Acetyl-coenzyme A synthetase (SSHG_05280) in Streptomyces albus

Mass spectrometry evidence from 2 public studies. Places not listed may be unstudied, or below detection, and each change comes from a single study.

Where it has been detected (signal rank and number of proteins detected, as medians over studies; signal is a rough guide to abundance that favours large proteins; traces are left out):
- cultured cells [#430 of 1800 (2 studies, 320 to 540)]

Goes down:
- 1 copy of CYP119 vs control strain without CYP119 [Streptomyces albus cultures grown in test tubes for 1 day]: 2x (n=6)
- 3 copies of CYP119 vs control strain without CYP119 [Streptomyces albus cultures grown in test tubes for 1 day]: 1.6x (n=6)